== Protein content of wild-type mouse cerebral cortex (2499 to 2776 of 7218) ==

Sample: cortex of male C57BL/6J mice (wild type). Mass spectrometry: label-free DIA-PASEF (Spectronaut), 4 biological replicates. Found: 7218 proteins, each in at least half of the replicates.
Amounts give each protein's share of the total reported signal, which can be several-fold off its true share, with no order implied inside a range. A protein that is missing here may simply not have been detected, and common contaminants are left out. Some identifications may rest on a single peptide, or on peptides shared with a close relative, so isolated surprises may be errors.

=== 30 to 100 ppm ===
{"gene_name": "0610009B22Rik", "protein_id": "Q8R3W2"}
{"gene_name": "Abhd17b", "protein_id": "Q7M759"}
{"gene_name": "Acad8", "protein_id": "Q9D7B6"}
{"gene_name": "Acads", "protein_id": "Q07417"}
{"gene_name": "Acap2", "protein_id": "A0A338P6P6"}
{"gene_name": "Acsf3", "protein_id": "Q3URE1"}
{"gene_name": "Acss2", "protein_id": "Q9QXG4"}
{"gene_name": "Adgra1", "protein_id": "Q8C4G9"}
{"gene_name": "Adss1", "protein_id": "P28650"}
{"gene_name": "Ahsg", "protein_id": "P29699"}
{"gene_name": "Aldoart2", "protein_id": "A6ZI47"}
{"gene_name": "Ankrd63", "protein_id": "A2ARS0"}
{"gene_name": "Ap1s2", "protein_id": "Q9DB50"}
{"gene_name": "Apeh", "protein_id": "Q8R146"}
{"gene_name": "Aplp2", "protein_id": "Q06335"}
{"gene_name": "Asic1", "protein_id": "Q6NXK8"}
{"gene_name": "Aspscr1", "protein_id": "Q8VBT9"}
{"gene_name": "Atp6ap1", "protein_id": "Q9R1Q9"}
{"gene_name": "Atxn2", "protein_id": "O70305"}
{"gene_name": "Bbln", "protein_id": "P58686"}
{"gene_name": "Bckdhb", "protein_id": "Q6P3A8"}
{"gene_name": "Birc6", "protein_id": "O88738"}
{"gene_name": "Bola1", "protein_id": "Q9D8S9"}
{"gene_name": "Bpnt2", "protein_id": "Q80V26"}
{"gene_name": "Cab39l", "protein_id": "Q9DB16"}
{"gene_name": "Cacna1e", "protein_id": "Q61290"}
{"gene_name": "Ccdc93", "protein_id": "Q7TQK5"}
{"gene_name": "Cd82", "protein_id": "P40237"}
{"gene_name": "Cdv3", "protein_id": "Q4VAA2"}
{"gene_name": "Chd4", "protein_id": "Q6PDQ2"}
{"gene_name": "Chmp6", "protein_id": "P0C0A3"}
{"gene_name": "Chrm1", "protein_id": "P12657"}
{"gene_name": "Ciapin1", "protein_id": "Q8WTY4"}
{"gene_name": "Cisd3", "protein_id": "B1AR13"}
{"gene_name": "Cldnd1", "protein_id": "Q9CQX5"}
{"gene_name": "Cluh", "protein_id": "A0A0R4J140"}
{"gene_name": "Cnnm2", "protein_id": "Q3TWN3"}
{"gene_name": "Col1a1", "protein_id": "P11087"}
{"gene_name": "Comt", "protein_id": "O88587"}
{"gene_name": "Coq5", "protein_id": "Q9CXI0"}
{"gene_name": "Cpeb2", "protein_id": "E9Q5X2"}
{"gene_name": "Crat", "protein_id": "P47934"}
{"gene_name": "Csnk1g2", "protein_id": "Q8BVP5"}
{"gene_name": "Cyp2d22", "protein_id": "Q9JKY7"}
{"gene_name": "Dap3", "protein_id": "Q9ER88"}
{"gene_name": "Dcaf7", "protein_id": "P61963"}
{"gene_name": "Dctn6", "protein_id": "Q9WUB4"}
{"gene_name": "Ddah2", "protein_id": "Q99LD8"}
{"gene_name": "Ddx3y", "protein_id": "Q62095"}
{"gene_name": "Dgkg", "protein_id": "Q91WG7"}
{"gene_name": "Dgkh", "protein_id": "D3YXJ0"}
{"gene_name": "Dgki", "protein_id": "D3YWQ0"}
{"gene_name": "Diaph2", "protein_id": "O70566"}
{"gene_name": "Dis3", "protein_id": "Q9CSH3"}
{"gene_name": "Dlgap2", "protein_id": "Q8BJ42"}
{"gene_name": "Dnaja4", "protein_id": "Q9JMC3"}
{"gene_name": "Dpp8", "protein_id": "Q80YA7"}
{"gene_name": "Dync1li2", "protein_id": "Q6PDL0"}
{"gene_name": "Echdc1", "protein_id": "Q9D9V3"}
{"gene_name": "Edf1", "protein_id": "Q9JMG1"}
{"gene_name": "Ehd1", "protein_id": "Q9WVK4"}
{"gene_name": "Eif3j1/Eif3j2", "protein_id": "Q3UGC7"}
{"gene_name": "Elmod1", "protein_id": "Q3V1U8"}
{"gene_name": "Elp1", "protein_id": "Q7TT37"}
{"gene_name": "Elp3", "protein_id": "Q9CZX0"}
{"gene_name": "Emc10", "protein_id": "Q3TAS6"}
{"gene_name": "Ephx2", "protein_id": "P34914"}
{"gene_name": "Esyt2", "protein_id": "Q3TZZ7"}
{"gene_name": "Etl4", "protein_id": "D3Z781"}
{"gene_name": "Exoc1", "protein_id": "Q6P1Y9"}
{"gene_name": "Exoc8", "protein_id": "Q6PGF7"}
{"gene_name": "Fam114a2", "protein_id": "Q8VE88"}
{"gene_name": "Fam120c", "protein_id": "Q8C3F2"}
{"gene_name": "Fam171a2", "protein_id": "A2A699"}
{"gene_name": "Fam3c", "protein_id": "Q91VU0"}
{"gene_name": "Fbxo41", "protein_id": "Q6NS60"}
{"gene_name": "Fdxr", "protein_id": "Q61578"}
{"gene_name": "Fermt2", "protein_id": "Q8CIB5"}
{"gene_name": "Fgf12", "protein_id": "P61329"}
{"gene_name": "Fhip2a", "protein_id": "Q8CDM8"}
{"gene_name": "Folh1", "protein_id": "O35409"}
{"gene_name": "Fsd1", "protein_id": "Q7TPM6"}
{"gene_name": "Fto", "protein_id": "Q8BGW1"}
{"gene_name": "G3bp1", "protein_id": "P97855"}
{"gene_name": "Gabarapl1", "protein_id": "Q8R3R8"}
{"gene_name": "Garem1", "protein_id": "Q3UFT3"}
{"gene_name": "Gcdh", "protein_id": "Q60759"}
{"gene_name": "Get4", "protein_id": "Q9D1H7"}
{"gene_name": "Gfm1", "protein_id": "Q8K0D5"}
{"gene_name": "Gga1", "protein_id": "Q8R0H9"}
{"gene_name": "Gid8", "protein_id": "Q9D7M1"}
{"gene_name": "Glg1", "protein_id": "Q61543"}
{"gene_name": "Glmp", "protein_id": "Q9JHJ3"}
{"gene_name": "Gnpda1", "protein_id": "O88958"}
{"gene_name": "Golga7", "protein_id": "Q91W53"}
{"gene_name": "Golm2", "protein_id": "Q6P2L7"}
{"gene_name": "Gpr37", "protein_id": "Q9QY42"}
{"gene_name": "Grin2a", "protein_id": "P35436"}
{"gene_name": "Gstk1", "protein_id": "Q9DCM2"}
{"gene_name": "Hap1", "protein_id": "O35668"}
{"gene_name": "Hapln4", "protein_id": "Q80WM4"}
{"gene_name": "Hccs", "protein_id": "P53702"}
{"gene_name": "Hsd17b11", "protein_id": "Q9EQ06"}
{"gene_name": "Hspg2", "protein_id": "E9PZ16"}
{"gene_name": "Igfbp6", "protein_id": "P47880"}
{"gene_name": "Ipo7", "protein_id": "Q9EPL8"}
{"gene_name": "Iscu", "protein_id": "Q9D7P6"}
{"gene_name": "Jak2", "protein_id": "Q62120"}
{"gene_name": "Jam3", "protein_id": "Q9D8B7"}
{"gene_name": "Kcnb2", "protein_id": "A6H8H5"}
{"gene_name": "Kctd10", "protein_id": "Q922M3"}
{"gene_name": "Kctd4", "protein_id": "Q9D7X1"}
{"gene_name": "Ksr2", "protein_id": "Q3UVC0"}
{"gene_name": "Kyat1", "protein_id": "Q8BTY1"}
{"gene_name": "Lactb2", "protein_id": "Q99KR3"}
{"gene_name": "Limd2", "protein_id": "Q8BGB5"}
{"gene_name": "Lmo7", "protein_id": "F6VG99"}
{"gene_name": "Lrrc47", "protein_id": "Q505F5"}
{"gene_name": "Lrrc4b", "protein_id": "P0C192"}
{"gene_name": "Lsm4", "protein_id": "Q9QXA5"}
{"gene_name": "M6pr", "protein_id": "P24668"}
{"gene_name": "Madd", "protein_id": "A2AGQ4"}
{"gene_name": "Manf", "protein_id": "Q9CXI5"}
{"gene_name": "Mapkbp1", "protein_id": "Q6NS57"}
{"gene_name": "Mars", "protein_id": "E9QB02"}
{"gene_name": "Mettl26", "protein_id": "Q9DCS2"}
{"gene_name": "Mlc1", "protein_id": "Q8VHK5"}
{"gene_name": "Mlycd", "protein_id": "Q99J39"}
{"gene_name": "Mob2", "protein_id": "Q8VI63"}
{"gene_name": "Mpv17", "protein_id": "P19258"}
{"gene_name": "Mrpl39", "protein_id": "Q9JKF7"}
{"gene_name": "Mrpl53", "protein_id": "Q9D1H8"}
{"gene_name": "Mrps16", "protein_id": "Q9CPX7"}
{"gene_name": "Mrps17", "protein_id": "Q9CQE3"}
{"gene_name": "Mrps31", "protein_id": "Q61733"}
{"gene_name": "Msi2", "protein_id": "Q920Q6"}
{"gene_name": "Msn", "protein_id": "P26041"}
{"gene_name": "Myg1", "protein_id": "Q9JK81"}
{"gene_name": "Myh14", "protein_id": "Q6URW6"}
{"gene_name": "Myo6", "protein_id": "E9Q174"}
{"gene_name": "Nampt", "protein_id": "Q99KQ4"}
{"gene_name": "Nedd4l", "protein_id": "Q8CFI0"}
{"gene_name": "Nell2", "protein_id": "Q61220"}
{"gene_name": "Nfix", "protein_id": "P70257"}
{"gene_name": "Nit2", "protein_id": "Q9JHW2"}
{"gene_name": "Nln", "protein_id": "Q91YP2"}
{"gene_name": "Nos1", "protein_id": "F8WGF2"}
{"gene_name": "Nova1", "protein_id": "Q9JKN6"}
{"gene_name": "Nploc4", "protein_id": "P60670"}
{"gene_name": "Nrdc", "protein_id": "Q8BHG1"}
{"gene_name": "Nrxn2", "protein_id": "E9Q7X7"}
{"gene_name": "Nt5c3a", "protein_id": "Q9D020"}
{"gene_name": "Nudcd3", "protein_id": "Q8R1N4"}
{"gene_name": "Obscn", "protein_id": "Z4YJE4"}
{"gene_name": "Olfm2", "protein_id": "Q8BM13"}
{"gene_name": "Osbpl8", "protein_id": "B9EJ86"}
{"gene_name": "Pabpc4", "protein_id": "A3KFU5"}
{"gene_name": "Pabpn1", "protein_id": "Q8CCS6"}
{"gene_name": "Padi2", "protein_id": "Q08642"}
{"gene_name": "Pam16", "protein_id": "Q9CQV1"}
{"gene_name": "Paox", "protein_id": "Q8C0L6"}
{"gene_name": "Pcdhgc5", "protein_id": "Q91XW9"}
{"gene_name": "Pde4b", "protein_id": "Q8VBU5"}
{"gene_name": "Pde6d", "protein_id": "O55057"}
{"gene_name": "Pick1", "protein_id": "Q62083"}
{"gene_name": "Pigk", "protein_id": "Q9CXY9"}
{"gene_name": "Pip4p2", "protein_id": "Q9CZX7"}
{"gene_name": "Pitpnm2", "protein_id": "Q6ZPQ6"}
{"gene_name": "Plcg1", "protein_id": "Q62077"}
{"gene_name": "Plekha5", "protein_id": "E9Q6H8"}
{"gene_name": "Plxnb2", "protein_id": "B2RXS4"}
{"gene_name": "Pmpca", "protein_id": "Q9DC61"}
{"gene_name": "Pnn", "protein_id": "O35691"}
{"gene_name": "Ppp1r12c", "protein_id": "Q3UMT1"}
{"gene_name": "Ppp2r2b", "protein_id": "Q6ZWR4"}
{"gene_name": "Prdx6b", "protein_id": "Q8BG37"}
{"gene_name": "Prkaa1", "protein_id": "Q5EG47"}
{"gene_name": "Prpf40b", "protein_id": "Q80W14"}
{"gene_name": "Prpsap1", "protein_id": "Q9D0M1"}
{"gene_name": "Ptcd3", "protein_id": "Q14C51"}
{"gene_name": "Ptgr3", "protein_id": "Q8BGC4"}
{"gene_name": "Ptn", "protein_id": "P63089"}
{"gene_name": "Ptpn23", "protein_id": "Q6PB44"}
{"gene_name": "Ptpn9", "protein_id": "O35239"}
{"gene_name": "Rab24", "protein_id": "P35290"}
{"gene_name": "Rab9b", "protein_id": "Q8BHH2"}
{"gene_name": "Rabgap1l", "protein_id": "A6H6A9"}
{"gene_name": "Rabif", "protein_id": "Q91X96"}
{"gene_name": "Rad23a", "protein_id": "P54726"}
{"gene_name": "Ralgapa1", "protein_id": "A0A1W2P832"}
{"gene_name": "Raly", "protein_id": "Q64012"}
{"gene_name": "Rasal2", "protein_id": "D3YUS5"}
{"gene_name": "Rasgrf1", "protein_id": "P27671"}
{"gene_name": "Rasgrf2", "protein_id": "P70392"}
{"gene_name": "Rdh11", "protein_id": "Q9QYF1"}
{"gene_name": "Reps1", "protein_id": "O54916"}
{"gene_name": "Rhog", "protein_id": "P84096"}
{"gene_name": "Rimoc1", "protein_id": "Q8BR90"}
{"gene_name": "Rmdn3", "protein_id": "Q3UJU9"}
{"gene_name": "Rpl38", "protein_id": "Q9JJI8"}
{"gene_name": "Rraga", "protein_id": "Q80X95"}
{"gene_name": "Rufy2", "protein_id": "Q8R4C2"}
{"gene_name": "S100a10", "protein_id": "P08207"}
{"gene_name": "Sarm1", "protein_id": "Q6PDS3"}
{"gene_name": "Scg5", "protein_id": "P12961"}
{"gene_name": "Sdcbp", "protein_id": "O08992"}
{"gene_name": "Sec61a2", "protein_id": "Q9JLR1"}
{"gene_name": "Seh1l", "protein_id": "Q8R2U0"}
{"gene_name": "Sema7a", "protein_id": "Q9QUR8"}
{"gene_name": "Serpinb6", "protein_id": "Q60854"}
{"gene_name": "Setd3", "protein_id": "Q91WC0"}
{"gene_name": "Slc23a2", "protein_id": "Q9EPR4"}
{"gene_name": "Slc25a25", "protein_id": "A2ASZ8"}
{"gene_name": "Slc25a36", "protein_id": "Q922G0"}
{"gene_name": "Slc27a1", "protein_id": "Q60714"}
{"gene_name": "Slc7a5", "protein_id": "Q9Z127"}
{"gene_name": "Slc9a1", "protein_id": "Q61165"}
{"gene_name": "Smad3", "protein_id": "Q8BUN5"}
{"gene_name": "Smarcd1", "protein_id": "Q61466"}
{"gene_name": "Snd1", "protein_id": "Q78PY7"}
{"gene_name": "Snrnp200", "protein_id": "Q6P4T2"}
{"gene_name": "Snrnp40", "protein_id": "Q6PE01"}
{"gene_name": "Snrnp70", "protein_id": "Q62376"}
{"gene_name": "Snrpe", "protein_id": "P62305"}
{"gene_name": "Snx13", "protein_id": "Q6PHS6"}
{"gene_name": "Srp54", "protein_id": "P14576"}
{"gene_name": "Srp9", "protein_id": "P49962"}
{"gene_name": "Sst", "protein_id": "P60041"}
{"gene_name": "Stk24", "protein_id": "Q99KH8"}
{"gene_name": "Strip1", "protein_id": "Q8C079"}
{"gene_name": "Sult1d1", "protein_id": "Q3UZZ6"}
{"gene_name": "Susd2", "protein_id": "Q9DBX3"}
{"gene_name": "Synj2bp", "protein_id": "Q9D6K5"}
{"gene_name": "Sypl1", "protein_id": "O09117"}
{"gene_name": "Syt3", "protein_id": "G3X9Y1"}
{"gene_name": "Tagln", "protein_id": "P37804"}
{"gene_name": "Tbc1d9", "protein_id": "Q3UYK3"}
{"gene_name": "Tbcd", "protein_id": "Q8BYA0"}
{"gene_name": "Tcerg1", "protein_id": "Q8CGF7"}
{"gene_name": "Tdrkh", "protein_id": "Q80VL1"}
{"gene_name": "Tesc", "protein_id": "Q9JKL5"}
{"gene_name": "Them6", "protein_id": "Q80ZW2"}
{"gene_name": "Thsd7a", "protein_id": "Q69ZU6"}
{"gene_name": "Tinagl1", "protein_id": "Q99JR5"}
{"gene_name": "Tmem119", "protein_id": "Q8R138"}
{"gene_name": "Tmem178b", "protein_id": "M0QWJ9"}
{"gene_name": "Tmem222", "protein_id": "Q8BVA2"}
{"gene_name": "Tmsb10", "protein_id": "Q6ZWY8"}
{"gene_name": "Tomm40l", "protein_id": "Q9CZR3"}
{"gene_name": "Tp53rkb", "protein_id": "Q99PW4"}
{"gene_name": "Tppp3", "protein_id": "Q9CRB6"}
{"gene_name": "Tprkb", "protein_id": "Q8QZZ7"}
{"gene_name": "Trappc10", "protein_id": "Q3TLI0"}
{"gene_name": "Trappc4", "protein_id": "Q9ES56"}
{"gene_name": "Trim46", "protein_id": "Q7TNM2"}
{"gene_name": "Trmt112", "protein_id": "Q9DCG9"}
{"gene_name": "Tspan9", "protein_id": "Q8BJU2"}
{"gene_name": "Ttc1", "protein_id": "Q91Z38"}
{"gene_name": "Tubg1", "protein_id": "P83887"}
{"gene_name": "U2surp", "protein_id": "Q6NV83"}
{"gene_name": "Ube2a", "protein_id": "Q9Z255"}
{"gene_name": "Ubl5", "protein_id": "Q9EPV8"}
{"gene_name": "Uck1", "protein_id": "P52623"}
{"gene_name": "Urod", "protein_id": "P70697"}
{"gene_name": "Usp7", "protein_id": "F8VPX1"}
{"gene_name": "Vcpip1", "protein_id": "Q8CDG3"}
{"gene_name": "Vkorc1", "protein_id": "Q9CRC0"}
{"gene_name": "Vps13c", "protein_id": "Q8BX70"}
{"gene_name": "Vps28", "protein_id": "Q9D1C8"}
{"gene_name": "Vps4a", "protein_id": "Q8VEJ9"}
{"gene_name": "Vti1a", "protein_id": "O89116"}
{"gene_name": "Washc5", "protein_id": "Q8C2E7"}
{"gene_name": "Wdr20", "protein_id": "Q3UWE6"}
{"gene_name": "Wdr41", "protein_id": "Q3UDP0"}
{"gene_name": "Wdr44", "protein_id": "Q6NVE8"}
{"gene_name": "Wfs1", "protein_id": "P56695"}
{"gene_name": "Wipf2", "protein_id": "Q6PEV3"}
{"gene_name": "Znf428", "protein_id": "Q8C1M2"}